Uncharacterized protein (ATP1A3), Sus scrofa

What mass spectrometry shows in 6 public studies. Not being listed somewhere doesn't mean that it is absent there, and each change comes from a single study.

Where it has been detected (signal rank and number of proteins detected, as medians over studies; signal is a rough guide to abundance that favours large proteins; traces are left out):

caudate nucleus [no. 67 of 5100 (1 study)]
cerebral cortex [no. 8 of 44 (1 study)]
cerebral cortex [no. 82 of 4600 (1 study)]
duodenum [no. 90 of 3500 (1 study)]
jejunum [no. 100 of 3500 (1 study)]
proximal colon [no. 130 of 3500 (1 study)]
distal colon [no. 150 of 3200 (1 study)]
cecum [no. 210 of 3500 (1 study)]
ileum [no. 240 of 3300 (1 study)]
stomach pylorus [no. 250 of 3000 (1 study)]
stomach fundus [no. 400 of 2400 (1 study)]
left atrium [no. 620 of 5200 (1 study)]
right atrium [no. 870 of 5200 (1 study)]
skeletal muscle [no. 390 of 780 (1 study)]
pituitary gland [no. 1800 of 6400 (1 study)]

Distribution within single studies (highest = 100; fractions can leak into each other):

left atrium 100, right atrium 61, left ventricle 2, right ventricle 1

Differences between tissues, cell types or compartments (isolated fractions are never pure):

heart tissue biopsies of pigs; left atrium vs left ventricle: 58-fold higher (n=3)
heart tissue biopsies of pigs; right atrium vs right ventricle: 59-fold higher (n=3)